# Rhodopirellula sp. strain 892 grown on Undaria fucoidan versus mannose (1 to 110 of 221)

Cells of the planctomycete Rhodopirellula sp. strain 892, isolated from the alga Fucus spiralis, were grown with fucoidan from the brown alga Undaria or with mannose as the sole carbon source. Undaria fucoidan is a sulfated galactofucan, so its breakdown requires sulfatases as well as glycoside hydrolases. Whole cell pellets were compared.

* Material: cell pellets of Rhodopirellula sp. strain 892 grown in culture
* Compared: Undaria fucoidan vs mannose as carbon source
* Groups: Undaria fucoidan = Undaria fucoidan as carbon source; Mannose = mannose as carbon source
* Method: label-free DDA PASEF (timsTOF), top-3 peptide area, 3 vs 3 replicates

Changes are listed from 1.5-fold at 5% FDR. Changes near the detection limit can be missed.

Of 1991 proteins compared, 143 were higher and 78 lower in “Undaria fucoidan” than in “Mannose”.

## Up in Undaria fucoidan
Gene or accession	Description	Fold change	q
NNIAPDME_05104	hypothetical protein	540x	8e-05
NNIAPDME_05273	hypothetical protein	460x	3e-05
NNIAPDME_03406	hypothetical protein	250x	0.002
NNIAPDME_02302	hypothetical protein	180x	8e-05
NNIAPDME_06184	hypothetical protein	110x	0.004
NNIAPDME_05161	hypothetical protein	90x	0.02
NNIAPDME_06034	hypothetical protein	86x	0.005
NNIAPDME_03286	hypothetical protein	56x	0.0001
NNIAPDME_01644	hypothetical protein	54x	7e-05
NNIAPDME_02846	hypothetical protein	53x	9e-05
NNIAPDME_05775	hypothetical protein	45x	0.01
NNIAPDME_06014	Arylsulfatase	39x	0.008
NNIAPDME_01553	hypothetical protein	34x	0.003
NNIAPDME_06293	hypothetical protein	31x	7e-05
NNIAPDME_06175	hypothetical protein	30x	0.0001
NNIAPDME_00637	hypothetical protein	30x	0.007
NNIAPDME_05939	hypothetical protein	29x	0.04
NNIAPDME_06177	hypothetical protein	28x	0.01
NNIAPDME_03247	hypothetical protein	25x	0.0002
NNIAPDME_06170	hypothetical protein	24x	0.04
NNIAPDME_05178	hypothetical protein	19x	0.0009
NNIAPDME_04637	hypothetical protein	18x	0.0003
NNIAPDME_01781	hypothetical protein	16x	0.01
NNIAPDME_03652	hypothetical protein	15x	0.004
NNIAPDME_05277	hypothetical protein	14x	0.0009
NNIAPDME_02623	hypothetical protein	13x	0.02
NNIAPDME_06183	hypothetical protein	13x	0.001
NNIAPDME_06173	Beta-galactosidase	12x	0.001
NNIAPDME_06366	Multidrug resistance protein MdtC	12x	0.0003
NNIAPDME_03607	hypothetical protein	12x	7e-05
NNIAPDME_06136	Cobalt-zinc-cadmium resistance protein CzcA	11x	7e-05
NNIAPDME_03651	hypothetical protein	11x	0.001
NNIAPDME_05165	hypothetical protein	11x	0.002
NNIAPDME_05794	hypothetical protein	11x	0.02
NNIAPDME_05912	hypothetical protein	11x	0.005
NNIAPDME_05167	N-acetylgalactosamine-6-O-sulfatase	10x	0.03
NNIAPDME_04629	Arylsulfatase	9.9x	0.002
NNIAPDME_03405	hypothetical protein	9.8x	0.02
NNIAPDME_06367	hypothetical protein	9.7x	0.0001
NNIAPDME_00659	hypothetical protein	9x	0.05
NNIAPDME_05441	Beta-galactosidase	8.9x	0.003
NNIAPDME_05914	Rhamnulokinase	8.7x	0.05
NNIAPDME_05272	hypothetical protein	8.7x	0.003
NNIAPDME_03557	hypothetical protein	8.7x	0.006
NNIAPDME_00943	Ulvan-active sulfatase	8.5x	0.001
NNIAPDME_01596	hypothetical protein	8.1x	0.001
NNIAPDME_00045	hypothetical protein	7.9x	8e-05
NNIAPDME_02253	hypothetical protein	7.8x	0.01
NNIAPDME_06032	Serine/threonine-protein kinase PknD	7.7x	0.009
NNIAPDME_03654	Putative type II secretion system protein G	7.6x	0.0001
NNIAPDME_06289	hypothetical protein	7.4x	0.02

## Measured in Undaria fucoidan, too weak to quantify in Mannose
Gene or accession	Protein	Replicates detected
NNIAPDME_05917	L-fucose-proton symporter	3/3
NNIAPDME_02301	hypothetical protein	3/3
NNIAPDME_00634	putative symporter YidK	3/3
NNIAPDME_03248	hypothetical protein	3/3
NNIAPDME_05181	hypothetical protein	3/3

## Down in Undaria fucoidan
Id	Protein name	Fold change	q
NNIAPDME_03888	hypothetical protein	180x	7e-05
NNIAPDME_03820	Putative acetyltransferase	36x	0.0009
NNIAPDME_01237	hypothetical protein	36x	0.005
NNIAPDME_03410	hypothetical protein	34x	0.0001
NNIAPDME_05971	hypothetical protein	31x	0.003
NNIAPDME_01471	hypothetical protein	27x	0.001
NNIAPDME_03524	Protocatechuate 3 4-dioxygenase beta chain	20x	0.04
NNIAPDME_04908	hypothetical protein	16x	0.001
NNIAPDME_06484	hypothetical protein	15x	0.001
NNIAPDME_03173	hypothetical protein	14x	0.02
NNIAPDME_03823	hypothetical protein	14x	0.01
NNIAPDME_06328	hypothetical protein	12x	0.0003
NNIAPDME_03931	hypothetical protein	11x	0.02
NNIAPDME_00630	hypothetical protein	11x	0.0003
NNIAPDME_00067	Ribonuclease D	10x	0.002
NNIAPDME_03824	hypothetical protein	9.3x	0.003
NNIAPDME_01196	hypothetical protein	8.8x	0.002
NNIAPDME_02673	hypothetical protein	8.8x	0.0001
NNIAPDME_06153	hypothetical protein	8.3x	0.002
NNIAPDME_04818	hypothetical protein	8x	0.0001
NNIAPDME_01068	ATP-dependent DNA helicase PcrA	7.9x	0.004
NNIAPDME_05457	hypothetical protein	7.9x	0.008
NNIAPDME_06570	hypothetical protein	7.6x	0.05
NNIAPDME_03948	hypothetical protein	6.6x	0.005
NNIAPDME_03838	hypothetical protein	6.5x	0.003
NNIAPDME_06627	hypothetical protein	6.3x	0.0001
NNIAPDME_01189	hypothetical protein	6.2x	0.0009
NNIAPDME_02684	hypothetical protein	5.7x	0.001
NNIAPDME_06796	hypothetical protein	5.5x	0.01
NNIAPDME_01230	hypothetical protein	5.5x	0.004
NNIAPDME_04128	hypothetical protein	5.3x	0.0004
NNIAPDME_02706	putative protein YehL	5.2x	0.008
NNIAPDME_05432	hypothetical protein	5.2x	0.0004
NNIAPDME_03678	hypothetical protein	5x	0.04
NNIAPDME_02960	putative protein	4.8x	0.05
NNIAPDME_02047	hypothetical protein	4.7x	0.02
NNIAPDME_00342	hypothetical protein	4.7x	0.0009
NNIAPDME_01408	hypothetical protein	4.5x	0.02
NNIAPDME_05055	hypothetical protein	4.4x	0.003
NNIAPDME_02365	hypothetical protein	4.4x	0.004
NNIAPDME_05040	Rhamnulokinase	4.3x	0.05
NNIAPDME_03819	hypothetical protein	4.1x	0.002
NNIAPDME_05553	Homoserine dehydrogenase	4.1x	0.03
NNIAPDME_03179	hypothetical protein	4.1x	0.03
NNIAPDME_04615	hypothetical protein	4x	0.009
NNIAPDME_04672	Amidophosphoribosyltransferase	4x	0.02
NNIAPDME_06528	hypothetical protein	3.9x	0.03
NNIAPDME_06769	hypothetical protein	3.8x	0.009
NNIAPDME_01161	Ribosomal RNA small subunit methyltransferase A	3.5x	0.007
NNIAPDME_04391	Glutathione synthetase	3.5x	0.002
NNIAPDME_03441	hypothetical protein	3.4x	0.01

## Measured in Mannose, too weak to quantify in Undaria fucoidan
Gene or accession	Protein name	Replicates detected
NNIAPDME_01203	hypothetical protein	3/3
NNIAPDME_03902	hypothetical protein	3/3
NNIAPDME_00870	hypothetical protein	3/3

An arylsulfatase, an N-acetylgalactosamine-6-O-sulfatase and a beta-galactosidase rise on Undaria fucoidan, matching a sulfated polymer that contains galactose. The L-fucose-proton symporter and a YidK-type symporter were detected only on fucoidan. Most strongly induced proteins are hypothetical, and several belong to neighbouring gene numbers, hinting at clustered utilisation loci.